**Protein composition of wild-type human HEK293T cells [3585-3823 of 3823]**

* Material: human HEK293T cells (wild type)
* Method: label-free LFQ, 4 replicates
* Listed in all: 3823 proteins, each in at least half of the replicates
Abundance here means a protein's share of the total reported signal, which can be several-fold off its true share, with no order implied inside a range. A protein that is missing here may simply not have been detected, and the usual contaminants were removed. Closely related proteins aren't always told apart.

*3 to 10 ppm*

| gene | description |
| --- | --- |
| ABCB10 | ATP-binding cassette sub-family B member 10, mitochondrial |
| ABL1 | Tyrosine-protein kinase ABL1 |
| AGTPBP1 | Cytosolic carboxypeptidase 1 |
| AKAP17A | A-kinase anchor protein 17A |
| ANAPC10 | Anaphase-promoting complex subunit 10 |
| ANKMY2 | Ankyrin repeat and MYND domain-containing protein 2 |
| APOOL | MICOS complex subunit MIC27 |
| ARID3A | AT-rich interactive domain-containing protein 3A |
| ATP13A1 | Endoplasmic reticulum transmembrane helix translocase |
| AVEN | Cell death regulator Aven |
| BLOC1S5 | Biogenesis of lysosome-related organelles complex 1 subunit 5 |
| BRAP | BRCA1-associated protein |
| C16orf87 | UPF0547 protein C16orf87 |
| C19orf53 | Leydig cell tumor 10 kDa protein homolog |
| CAMSAP3 | Calmodulin-regulated spectrin-associated protein 3 |
| CDCA8 | Borealin |
| CDIPT | CDP-diacylglycerol--inositol 3-phosphatidyltransferase |
| CHDH | Choline dehydrogenase, mitochondrial |
| CLGN | Calmegin |
| COX7A2L | Cytochrome c oxidase subunit 7A2-like, mitochondrial |
| EIF2AK4 | eIF-2-alpha kinase GCN2 |
| ELMO2 | Engulfment and cell motility protein 2 |
| FARP1 | FERM, ARHGEF and pleckstrin domain-containing protein 1 |
| FBXW11 | F-box/WD repeat-containing protein 11 |
| FCF1 | rRNA-processing protein FCF1 homolog |
| GRK6 | G protein-coupled receptor kinase 6 |
| HERC2 | E3 ubiquitin-protein ligase HERC2 |
| HMGN4 | High mobility group nucleosome-binding domain-containing protein 4 |
| INTS5 | Integrator complex subunit 5 |
| KATNB1 | Katanin p80 WD40 repeat-containing subunit B1 |
| KCMF1 | E3 ubiquitin-protein ligase KCMF1 |
| KIF14 | Kinesin-like protein KIF14 |
| KIF1B | Kinesin-like protein KIF1B |
| KIF20A | Kinesin-like protein KIF20A |
| KIF23 | Kinesin-like protein KIF23 |
| LANCL2 | LanC-like protein 2 |
| LEMD2 | LEM domain-containing protein 2 |
| LENG8 | Leukocyte receptor cluster member 8 |
| LMF2 | Lipase maturation factor 2 |
| LRRC41 | Leucine-rich repeat-containing protein 41 |
| MAP3K7 | Mitogen-activated protein kinase kinase kinase 7 |
| MED22 | Mediator of RNA polymerase II transcription subunit 22 |
| MED29 | Mediator of RNA polymerase II transcription subunit 29 |
| METTL15 | 12S rRNA N(4)-cytidine methyltransferase METTL15 |
| METTL17 | Ribosome assembly protein METTL17, mitochondrial |
| MIPEP | Mitochondrial intermediate peptidase |
| MOCS2 | Molybdopterin synthase catalytic subunit |
| MORF4L1 | Mortality factor 4-like protein 1 |
| MTCH1 | Mitochondrial carrier homolog 1 |
| MTPAP | Poly(A) RNA polymerase, mitochondrial |
| NDUFAF1 | Complex I intermediate-associated protein 30, mitochondrial |
| NDUFV3 | NADH dehydrogenase [ubiquinone] flavoprotein 3, mitochondrial |
| NF1 | Neurofibromin |
| NFX1 | Transcriptional repressor NF-X1 |
| NHSL3 | NHS-like protein 3 |
| NOMO1 | BOS complex subunit NOMO1 |
| NSRP1 | Nuclear speckle splicing regulatory protein 1 |
| OCIAD1 | OCIA domain-containing protein 1 |
| ORC6 | Origin recognition complex subunit 6 |
| OTULIN | Ubiquitin thioesterase otulin |
| PANK2 | Pantothenate kinase 2, mitochondrial |
| PARD6B | Partitioning defective 6 homolog beta |
| PATL1 | Protein PAT1 homolog 1 |
| PCCA | Propionyl-CoA carboxylase alpha chain, mitochondrial |
| PDPR | Pyruvate dehydrogenase phosphatase regulatory subunit, mitochondrial |
| POLR1B | DNA-directed RNA polymerase I subunit RPA2 |
| PTPMT1 | Phosphatidylglycerophosphatase and protein-tyrosine phosphatase 1 |
| RAB18 | Ras-related protein Rab-18 |
| RALB | Ras-related protein Ral-B |
| RBM28 | RNA-binding protein 28 |
| RCOR3 | REST corepressor 3 |
| RDH14 | Retinol dehydrogenase 14 |
| RFX1 | MHC class II regulatory factor RFX1 |
| RPAP1 | RNA polymerase II-associated protein 1 |
| RPP38 | Ribonuclease P protein subunit p38 |
| RPP40 | Ribonuclease P protein subunit p40 |
| RSBN1L | Lysine-specific demethylase RSBN1L |
| SAP130 | Histone deacetylase complex subunit SAP130 |
| SDAD1 | Protein SDA1 homolog |
| SDSL | Serine dehydratase-like |
| SETD2 | Histone-lysine N-methyltransferase SETD2 |
| SFXN4 | Sideroflexin-4 |
| SHOC2 | Leucine-rich repeat protein SHOC-2 |
| STRIP1 | Striatin-interacting protein 1 |
| TAF4 | Transcription initiation factor TFIID subunit 4 |
| TFAP2A | Transcription factor AP-2-alpha |
| THAP11 | THAP domain-containing protein 11 |
| THTPA | Thiamine-triphosphatase |
| TOPBP1 | DNA topoisomerase 2-binding protein 1 |
| TRAPPC2L | Trafficking protein particle complex subunit 2-like protein |
| TRIP11 | Thyroid receptor-interacting protein 11 |
| TSC2 | Tuberin |
| TXNRD2 | Thioredoxin reductase 2, mitochondrial |
| UNG | Uracil-DNA glycosylase |
| UTP11 | Probable U3 small nucleolar RNA-associated protein 11 |
| VAV2 | Guanine nucleotide exchange factor VAV2 |
| VCPIP1 | Deubiquitinating protein VCPIP1 |
| VWA8 | von Willebrand factor A domain-containing protein 8 |
| WASH6P | WAS protein family homolog 6 |
| WDR37 | WD repeat-containing protein 37 |
| XIAP | E3 ubiquitin-protein ligase XIAP |
| ZC3H7A | Zinc finger CCCH domain-containing protein 7A |
| ZMYND8 | MYND-type zinc finger-containing chromatin reader ZMYND8 |
| ZNF146/ZNF260 | Zinc finger protein OZF |

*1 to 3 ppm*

| gene | protein name |
| --- | --- |
| ACP2 | Lysosomal acid phosphatase |
| ADAMTS1 | A disintegrin and metalloproteinase with thrombospondin motifs 1 |
| AGPAT4 | 1-acyl-sn-glycerol-3-phosphate acyltransferase delta |
| ARFGEF1 | Brefeldin A-inhibited guanine nucleotide-exchange protein 1 |
| ARHGAP5 | Rho GTPase-activating protein 5 |
| ARMC8 | Armadillo repeat-containing protein 8 |
| AVL9 | Late secretory pathway protein AVL9 homolog |
| BCAP29 | B-cell receptor-associated protein 29 |
| BCL7A/BCL7B | B-cell CLL/lymphoma 7 protein family member A |
| BECN1 | Beclin-1 |
| BORCS6 | BLOC-1-related complex subunit 6 |
| BRCA1 | Breast cancer type 1 susceptibility protein |
| BUB1 | Mitotic checkpoint serine/threonine-protein kinase BUB1 |
| CCDC9 | Coiled-coil domain-containing protein 9 |
| CDK13 | Cyclin-dependent kinase 13 |
| CDKN2C | Cyclin-dependent kinase 4 inhibitor C |
| CDYL | Chromodomain Y-like protein |
| CEP85 | Centrosomal protein of 85 kDa |
| CETN3 | Centrin-3 |
| CHMP7 | Charged multivesicular body protein 7 |
| CLCN3 | H(+)/Cl(-) exchange transporter 3 |
| CLPTM1L | Lipid scramblase CLPTM1L |
| CLSPN | Claspin |
| CORO1A | Coronin-1A |
| CRTC3 | CREB-regulated transcription coactivator 3 |
| CTDP1 | RNA polymerase II subunit A C-terminal domain phosphatase |
| DAP | Death-associated protein 1 |
| DCAF11 | DDB1- and CUL4-associated factor 11 |
| DNAJC19 | Mitochondrial import inner membrane translocase subunit TIM14 |
| DNAJC21 | DnaJ homolog subfamily C member 21 |
| DNMT3A | DNA (cytosine-5)-methyltransferase 3A |
| DPY19L1 | Dpy-19 like C-mannosyltransferase 1 |
| DTNBP1 | Dysbindin |
| ELF2 | ETS-related transcription factor Elf-2 |
| ERCC3 | General transcription and DNA repair factor IIH helicase/translocase subunit XPB |
| ERCC4 | DNA repair endonuclease XPF |
| ERLEC1 | Endoplasmic reticulum lectin 1 |
| EXD2 | Exonuclease 3'-5' domain-containing protein 2 |
| FBRS | Probable fibrosin-1 |
| FHL2 | Four and a half LIM domains protein 2 |
| FHL3 | Four and a half LIM domains protein 3 |
| FPGS | Folylpolyglutamate synthase, mitochondrial |
| GTF2E2 | Transcription initiation factor IIE subunit beta |
| GTPBP3 | 5-taurinomethyluridine-[tRNA] synthase subunit GTPB3, mitochondrial |
| HAUS7 | HAUS augmin-like complex subunit 7 |
| HOXA5 | Homeobox protein Hox-A5 |
| HSCB | Iron-sulfur cluster co-chaperone protein HscB |
| HSPA12A | Heat shock 70 kDa protein 12A |
| IFT172 | Intraflagellar transport protein 172 homolog |
| INTS4 | Integrator complex subunit 4 |
| ITCH | E3 ubiquitin-protein ligase Itchy homolog |
| ITGA6 | Integrin alpha-6 |
| KCTD5 | BTB/POZ domain-containing protein KCTD5 |
| KDM2A | Lysine-specific demethylase 2A |
| LEMD3 | Inner nuclear membrane protein Man1 |
| LENG1 | Leukocyte receptor cluster member 1 |
| MBOAT7 | Membrane-bound acylglycerophosphatidylinositol O-acyltransferase MBOAT7 |
| MICU1 | Calcium uptake protein 1, mitochondrial |
| MINK1 | Misshapen-like kinase 1 |
| MLST8 | Target of rapamycin complex subunit LST8 |
| MND1 | Meiotic nuclear division protein 1 homolog |
| MRPS21 | Small ribosomal subunit protein bS21m |
| MTF2 | Metal-response element-binding transcription factor 2 |
| NEDD4 | E3 ubiquitin-protein ligase NEDD4 |
| NEMP1 | Nuclear envelope integral membrane protein 1 |
| NFKBIB | NF-kappa-B inhibitor beta |
| NFRKB | Nuclear factor related to kappa-B-binding protein |
| NME6 | Nucleoside diphosphate kinase 6 |
| NOTCH2 | Neurogenic locus notch homolog protein 2 |
| NR2C2 | Nuclear receptor subfamily 2 group C member 2 |
| OPTN | Optineurin |
| OSBPL1A | Oxysterol-binding protein-related protein 1 |
| PALD1 | Paladin |
| PARG | Poly(ADP-ribose) glycohydrolase |
| PBX2 | Pre-B-cell leukemia transcription factor 2 |
| PEX5 | Peroxisomal targeting signal 1 receptor |
| PHF14 | PHD finger protein 14 |
| PIP4K2B | Phosphatidylinositol 5-phosphate 4-kinase type-2 beta |
| PIP5K1A | Phosphatidylinositol 4-phosphate 5-kinase type-1 alpha |
| POLR3F | DNA-directed RNA polymerase III subunit RPC6 |
| PPP4R1 | Serine/threonine-protein phosphatase 4 regulatory subunit 1 |
| PRNP | Major prion protein |
| PSTPIP2 | Proline-serine-threonine phosphatase-interacting protein 2 |
| PTDSS2 | Phosphatidylserine synthase 2 |
| PTPN9 | Tyrosine-protein phosphatase non-receptor type 9 |
| RAI1 | Retinoic acid-induced protein 1 |
| RCHY1 | RING finger and CHY zinc finger domain-containing protein 1 |
| RFX5 | DNA-binding protein RFX5 |
| RFXAP | Regulatory factor X-associated protein |
| RILPL1 | RILP-like protein 1 |
| RNF10 | E3 ubiquitin-protein ligase RNF10 |
| RPS19BP1 | Active regulator of SIRT1 |
| RPUSD2 | Pseudouridylate synthase RPUSD2 |
| RXRB | Retinoic acid receptor RXR-beta |
| RYBP | RING1 and YY1-binding protein |
| SAMD1 | Sterile alpha motif domain-containing protein 1 |
| SFXN2 | Sideroflexin-2 |
| SIRT1 | NAD-dependent protein deacetylase sirtuin-1 |
| SLC25A20 | Mitochondrial carnitine/acylcarnitine carrier protein |
| SLC39A14 | Metal cation symporter ZIP14 |
| SMG7 | Nonsense-mediated mRNA decay factor SMG7 |
| SMPDL3B | Acid sphingomyelinase-like phosphodiesterase 3b |
| SPECC1L | Cytospin-A |
| SPINDOC | Spindlin interactor and repressor of chromatin-binding protein |
| SUDS3 | Sin3 histone deacetylase corepressor complex component SDS3 |
| SYF2 | Pre-mRNA-splicing factor SYF2 |
| TBC1D2B | TBC1 domain family member 2B |
| TBC1D5 | TBC1 domain family member 5 |
| TBCC | Tubulin-specific chaperone C |
| TDRD3 | Tudor domain-containing protein 3 |
| TGOLN2 | Trans-Golgi network integral membrane protein 2 |
| TNIK | TRAF2 and NCK-interacting protein kinase |
| TNRC6B | Trinucleotide repeat-containing gene 6B protein |
| UBE2R2 | Ubiquitin-conjugating enzyme E2 R2 |
| VCAN | Versican core protein |
| WASF3 | Actin-binding protein WASF3 |
| WASHC4 | WASH complex subunit 4 |
| WDR41 | WD repeat-containing protein 41 |
| WDR89 | WD repeat-containing protein 89 |
| WFS1 | Wolframin |
| ZC3H7B | Zinc finger CCCH domain-containing protein 7B |
| ZGPAT | Zinc finger CCCH-type with G patch domain-containing protein |
| ZMYM2 | Zinc finger MYM-type protein 2 |
| ZNF384 | Zinc finger protein 384 |
| ZNF787 | Zinc finger protein 787 |
| ZYG11B | Protein zyg-11 homolog B |

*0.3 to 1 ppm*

| gene | name |
| --- | --- |
| DIP2B | Disco-interacting protein 2 homolog B |
| KIF5C | Kinesin heavy chain isoform 5C |
| MDK | Midkine |
| PJA2 | E3 ubiquitin-protein ligase Praja-2 |
| RASAL2 | Ras GTPase-activating protein nGAP |
| SIPA1 | Signal-induced proliferation-associated protein 1 |
| SP3 | Transcription factor Sp3 |
| TENT4B | Terminal nucleotidyltransferase 4B |
| TOP3A | DNA topoisomerase 3-alpha |